Title: Human hepatocyte spheroids formed with a serum-free substitute versus fetal bovine serum, week 3

Primary human hepatocytes from one donor formed 3D spheroids during a first week in medium containing either fetal bovine serum or an animal-free, defined serum-substitute cocktail. Both were then kept in unsupplemented normoglycemic medium and compared after three weeks, a time point that matters for long-term drug metabolism studies.

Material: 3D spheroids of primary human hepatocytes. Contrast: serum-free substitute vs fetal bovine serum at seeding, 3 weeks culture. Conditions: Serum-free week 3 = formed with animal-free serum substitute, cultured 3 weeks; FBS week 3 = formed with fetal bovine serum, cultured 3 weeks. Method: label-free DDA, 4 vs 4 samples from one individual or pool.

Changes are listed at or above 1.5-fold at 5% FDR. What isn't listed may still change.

Of 2821 proteins compared, 107 were higher and 139 lower in “Serum-free week 3” than in “FBS week 3”.

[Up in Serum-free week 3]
gene,description,factor
HPX,Hemopexin,15×
SDS,L-serine dehydratase/L-threonine deaminase,11×
ANXA3,Annexin A3,8.2×
ITGA2,Integrin alpha-2,7.3×
A1BG,Alpha-1B-glycoprotein,6.7×
AFM,Afamin,5.2×
ANGPTL4,Angiopoietin-related protein 4,5.2×
TNC,Tenascin,4.8×
MFGE8,Lactadherin,3.9×
KRT19,"Keratin, type I cytoskeletal 19",3.7×
CP,Ceruloplasmin,3.6×
KRT7,"Keratin, type II cytoskeletal 7",3.3×
ALB,Albumin,3.2×
SNCG,Gamma-synuclein,3.2×
HAL,Histidine ammonia-lyase,3×
SLCO1B3,Solute carrier organic anion transporter family member 1B3,2.8×
APOA2,Apolipoprotein A-II,2.8×
OAT,"Ornithine aminotransferase, mitochondrial",2.8×
PLIN2,Perilipin-2,2.7×
APOA4,Apolipoprotein A-IV,2.7×
LBP,Lipopolysaccharide-binding protein,2.7×
TSKU,Tsukushi,2.6×
CPM,Carboxypeptidase M,2.6×
GDF15,Growth/differentiation factor 15,2.6×
TF,Serotransferrin,2.4×
S100A6,Protein S100-A6,2.4×
ANXA1,Annexin A1,2.3×
SLC2A2,"Solute carrier family 2, facilitated glucose transporter member 2",2.3×
APOA5,Apolipoprotein A-V,2.3×
P4HA1,Prolyl 4-hydroxylase subunit alpha-1,2.2×
OAF,Out at first protein homolog,2.1×
TTR,Transthyretin,2.1×
SDSL,Serine dehydratase-like,2.1×
GPX1,Glutathione peroxidase 1,2×
HCCS,Holocytochrome c-type synthase,2×
PLOD2,"Procollagen-lysine,2-oxoglutarate 5-dioxygenase 2",2×
TGM2,Protein-glutamine gamma-glutamyltransferase 2,2×
FAM3C,Protein FAM3C,2×
APOB,Apolipoprotein B-100,2×
MRPS2,Small ribosomal subunit protein uS2m,1.9×
SAA1/SAA2,Serum amyloid A-1 protein,1.9×
HP,Haptoglobin,1.9×
CA2,Carbonic anhydrase 2,1.9×
MAT2A,S-adenosylmethionine synthase isoform type-2,1.8×
DERL1,Derlin-1,1.8×
GBA3,Cytosolic beta-glucosidase,1.8×
SERPING1,Plasma protease C1 inhibitor,1.8×
ATP5MF,"ATP synthase F(0) complex subunit f, mitochondrial",1.8×
B4GALT1,"Beta-1,4-galactosyltransferase 1",1.8×
CARS2,"Probable cysteine--tRNA ligase, mitochondrial",1.7×
HTRA1,Serine protease HTRA1,1.7×
A2M,Alpha-2-macroglobulin,1.7×
CEACAM1,Cell adhesion molecule CEACAM1,1.7×
UGT1A3,UDP-glucuronosyltransferase 1A3,1.7×
SDHD,"Succinate dehydrogenase [ubiquinone] cytochrome b small subunit, mitochondrial",1.7×
PTPRF,Receptor-type tyrosine-protein phosphatase F,1.7×
PLIN3,Perilipin-3,1.7×
GUSB,Beta-glucuronidase,1.7×
CYP4A11,Cytochrome P450 4A11,1.7×
TOR1B,Torsin-1B,1.7×
SULT2A1,Sulfotransferase 2A1,1.7×
FASN,Fatty acid synthase,1.7×
NPTN,Neuroplastin,1.6×
DYSF,Dysferlin,1.6×
LGALS1,Galectin-1,1.6×
MGST3,"Glutathione S-transferase 3, mitochondrial",1.6×
AKR7A3,Aldo-keto reductase family 7 member A3,1.6×
NT5E,5'-nucleotidase,1.6×
COX15,Heme A synthase COX15,1.6×
SLC22A9,Organic anion transporter 7,1.6×
CYP2B6,Cytochrome P450 2B6,1.6×
ACSL5,Long-chain-fatty-acid--CoA ligase 5,1.6×
SQOR,"Sulfide:quinone oxidoreductase, mitochondrial",1.6×
SLC25A18,Mitochondrial glutamate carrier 2,1.6×
ITGAV,Integrin alpha-V,1.6×
PNP,Purine nucleoside phosphorylase,1.6×
AGPAT5,1-acyl-sn-glycerol-3-phosphate acyltransferase epsilon,1.6×
ITM2B,Integral membrane protein 2B,1.6×
DHRS3,Short-chain dehydrogenase/reductase 3,1.6×
LARS2,"Leucine--tRNA ligase, mitochondrial",1.6×
CGNL1,Cingulin-like protein 1,1.6×
PACSIN3,Protein kinase C and casein kinase substrate in neurons protein 3,1.6×
S100A13,Protein S100-A13,1.6×
NUP62,Nuclear pore glycoprotein p62,1.6×
SIAE,Sialate O-acetylesterase,1.6×
MTFP1,Mitochondrial fission process protein 1,1.6×
PLXNB2,Plexin-B2,1.6×
ABCB4,Phosphatidylcholine translocator ABCB4,1.6×
CAVIN1,Caveolae-associated protein 1,1.6×
GNMT,Glycine N-methyltransferase,1.5×
ASL,Argininosuccinate lyase,1.5×
AGXT,Alanine--glyoxylate aminotransferase,1.5×
FMO4,Dimethylaniline monooxygenase [N-oxide-forming] 4,1.5×
SERPINA1,Alpha-1-antitrypsin,1.5×
TLCD4,TLC domain-containing protein 4,1.5×
GLG1,Golgi apparatus protein 1,1.5×
NDUFB1,NADH dehydrogenase [ubiquinone] 1 beta subcomplex subunit 1,1.5×
TFR2,Transferrin receptor protein 2,1.5×
ITIH4,Inter-alpha-trypsin inhibitor heavy chain H4,1.5×
GGCX,Vitamin K-dependent gamma-carboxylase,1.5×
ERMP1,Endoplasmic reticulum metallopeptidase 1,1.5×
COX6A1,"Cytochrome c oxidase subunit 6A1, mitochondrial",1.5×
TLN1,Talin-1,1.5×
GPD2,"Glycerol-3-phosphate dehydrogenase, mitochondrial",1.5×
SPPL2A,Signal peptide peptidase-like 2A,1.5×
ST3GAL1,"CMP-N-acetylneuraminate-beta-galactosamide-alpha-2,3-sialyltransferase 1",1.5×

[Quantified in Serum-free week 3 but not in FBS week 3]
symbol,protein_name,replicates_detected
ITGA3,Integrin alpha-3,4/4

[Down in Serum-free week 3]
gene_name,name,factor
SERPINA10,Protein Z-dependent protease inhibitor,25×
AHSG,Alpha-2-HS-glycoprotein,11×
FABP5,Fatty acid-binding protein 5,11×
FABP4,"Fatty acid-binding protein, adipocyte",9.6×
HABP2,Factor VII-activating protease,7.5×
GPNMB,Transmembrane glycoprotein NMB,7.3×
LGALS3,Galectin-3,6×
ANGPTL3,Angiopoietin-related protein 3,5.3×
KNG1,Kininogen-1,4.9×
LCP1,Plastin-2,3.9×
VIM,Vimentin,3.8×
S100A4,Protein S100-A4,3.6×
LDHB,L-lactate dehydrogenase B chain,3.6×
APOL1,Apolipoprotein L1,3.6×
ATXN2,Ataxin-2,3.4×
C9,Complement component C9,3.3×
EIF1AX/EIF1AY,"Eukaryotic translation initiation factor 1A, X-chromosomal",3.1×
STAM,Signal transducing adapter molecule 1,3×
PROC,Vitamin K-dependent protein C,2.9×
CRYM,Ketimine reductase mu-crystallin,2.9×
APLP2,Amyloid beta precursor like protein 2,2.9×
PROS1,Vitamin K-dependent protein S,2.8×
F9,Coagulation factor IX,2.7×
CAPG,Macrophage-capping protein,2.5×
ENAH,Protein enabled homolog,2.5×
MT-ATP8,ATP synthase F(0) complex subunit 8,2.3×
RPL31,Large ribosomal subunit protein eL31,2.3×
SDC1,Syndecan-1,2.2×
APP,Amyloid-beta precursor protein,2.2×
PTMA,Prothymosin alpha,2.2×
AKAP1,"A-kinase anchor protein 1, mitochondrial",2.2×
AKR1C1,Aldo-keto reductase family 1 member C1,2.1×
NDUFS6,"NADH dehydrogenase [ubiquinone] iron-sulfur protein 6, mitochondrial",2.1×
VTI1B,Vesicle transport through interaction with t-SNAREs homolog 1B,2.1×
GSN,Gelsolin,2.1×
FBXO2,F-box only protein 2,2.1×
ADRM1,Proteasomal ubiquitin receptor ADRM1,2.1×
LRRFIP1,Leucine-rich repeat flightless-interacting protein 1,2×
G6PD,Glucose-6-phosphate 1-dehydrogenase,2×
APOC1,Apolipoprotein C-I,2×
HSD3B7,3 beta-hydroxysteroid dehydrogenase type 7,2×
PALMD,Palmdelphin,2×
CTNNAL1,Alpha-catulin,2×
RELCH,RAB11-binding protein RELCH,2×
PKM,Pyruvate kinase PKM,2×
SPP2,Secreted phosphoprotein 24,1.9×
SORBS2,Sorbin and SH3 domain-containing protein 2,1.9×
ANGPTL8,Angiopoietin-like protein 8,1.9×
SDC4,Syndecan-4,1.9×
CHST13,Carbohydrate sulfotransferase 13,1.9×
F5,Coagulation factor V,1.9×
SNRPF,Small nuclear ribonucleoprotein F,1.9×
EGLN1,Egl nine homolog 1,1.8×
ENSA,Alpha-endosulfine,1.8×
EPPK1,Epiplakin,1.8×
ADH1B,All-trans-retinol dehydrogenase [NAD(+)] ADH1B,1.8×
CNN3,Calponin-3,1.8×
GM2A,Ganglioside GM2 activator,1.8×
DPYSL2,Dihydropyrimidinase-related protein 2,1.8×
DPM3,Dolichol-phosphate mannosyltransferase subunit 3,1.8×
XPO7,Exportin-7,1.8×
RBP4,Retinol-binding protein 4,1.8×
NUCB1,Nucleobindin-1,1.8×
ARF5,ADP-ribosylation factor 5,1.8×
UFD1,Ubiquitin recognition factor in ER-associated degradation protein 1,1.8×
SERPINC1,Antithrombin-III,1.8×
OPTN,Optineurin,1.7×
POLR2E,"DNA-directed RNA polymerases I, II, and III subunit RPABC1",1.7×
C3,Complement C3,1.7×
TIPRL,TIP41-like protein,1.7×
RDX,Radixin,1.7×
MTPN,Myotrophin,1.7×
STX4,Syntaxin-4,1.7×
BST2,Bone marrow stromal antigen 2,1.7×
RNF170,E3 ubiquitin-protein ligase RNF170,1.7×
COL18A1,Collagen alpha-1(XVIII) chain,1.7×
TBCA,Tubulin-specific chaperone A,1.7×
CNPY2,Protein canopy homolog 2,1.7×
AKR1C3,Aldo-keto reductase family 1 member C3,1.7×
THUMPD1,THUMP domain-containing protein 1,1.7×
MOV10,Helicase MOV-10,1.7×
ENO3,Beta-enolase,1.7×
SERPINF1,Pigment epithelium-derived factor,1.7×
FGA,Fibrinogen alpha chain,1.7×
UGT2B4,UDP-glucuronosyltransferase 2B4,1.7×
GBP1,Guanylate-binding protein 1,1.7×
ABCF1,ATP-binding cassette sub-family F member 1,1.7×
RAB8A,Ras-related protein Rab-8A,1.7×
AKR1C2,Aldo-keto reductase family 1 member C2,1.7×
G3BP2,Ras GTPase-activating protein-binding protein 2,1.6×
TNPO3,Transportin-3,1.6×
H1-10,Histone H1.10,1.6×
PCSK6,Proprotein convertase subtilisin/kexin type 6,1.6×
BAAT,Bile acid-CoA:amino acid N-acyltransferase,1.6×
SERINC1,Serine incorporator 1,1.6×
GOLIM4,Golgi integral membrane protein 4,1.6×
C1S,Complement C1s subcomponent,1.6×
LDLR,Low-density lipoprotein receptor,1.6×
BAG3,BAG family molecular chaperone regulator 3,1.6×
FGB,Fibrinogen beta chain,1.6×
DKC1,H/ACA ribonucleoprotein complex subunit DKC1,1.6×
FGG,Fibrinogen gamma chain,1.6×
NUTF2,Nuclear transport factor 2,1.6×
TSPO,Translocator protein,1.6×
APOE,Apolipoprotein E,1.6×
STBD1,Starch-binding domain-containing protein 1,1.6×
INHBE,Inhibin beta E chain,1.6×
RAB3GAP1,Rab3 GTPase-activating protein catalytic subunit,1.6×
EMD,Emerin,1.6×
RPS21,Small ribosomal subunit protein eS21,1.6×
APOC3,Apolipoprotein C-III,1.6×
AGRN,Agrin,1.6×
ZYX,Zyxin,1.6×
PRPSAP2,Phosphoribosyl pyrophosphate synthase-associated protein 2,1.5×
SFN,14-3-3 protein sigma,1.5×
MRPS15,Small ribosomal subunit protein uS15m,1.5×
UBA2,SUMO-activating enzyme subunit 2,1.5×
CRIP2,Cysteine-rich protein 2,1.5×
ADH1A,Alcohol dehydrogenase 1A,1.5×
TJP1,Tight junction protein 1,1.5×
CSTB,Cystatin-B,1.5×
PEX3,Peroxisomal biogenesis factor 3,1.5×
CDC37,Hsp90 co-chaperone Cdc37,1.5×
GCLC,Glutamate--cysteine ligase catalytic subunit,1.5×
PSMB9,Proteasome subunit beta type-9,1.5×
CEP104,Centrosomal protein of 104 kDa,1.5×
SRP14,Signal recognition particle 14 kDa protein,1.5×
RPL8,Large ribosomal subunit protein uL2,1.5×
MAPK1,Mitogen-activated protein kinase 1,1.5×
RAB32,Ras-related protein Rab-32,1.5×
RPL29,Large ribosomal subunit protein eL29,1.5×
PSMB5,Proteasome subunit beta type-5,1.5×
EIF2S1,Eukaryotic translation initiation factor 2 subunit 1,1.5×

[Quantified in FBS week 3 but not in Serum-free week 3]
symbol,name,replicates_detected
CFHR1/CFHR2,Complement factor H-related protein 1,4/4
MAP3K14,Mitogen-activated protein kinase kinase kinase 14,4/4
MAD1L1,Mitotic spindle assembly checkpoint protein MAD1,4/4
GSTP1,Glutathione S-transferase P,4/4
TIMM9,Mitochondrial import inner membrane translocase subunit Tim9,4/4
EDF1,Endothelial differentiation-related factor 1,4/4

Serum-formed spheroids are higher in vimentin, galectin-3, GPNMB, plastin-2 and FABP4, which point to macrophage-like or mesenchymal features and possibly a different cell mix. They are also higher in AHSG and in coagulation-related proteins (SERPINA10, kininogen-1, factors IX and protein C). Serum-free spheroids have more hemopexin, the hepatic uptake transporter SLCO1B3 and the glucose transporter GLUT2. The four replicates per condition are repeats from a single donor, so these differences may not generalise to other donors.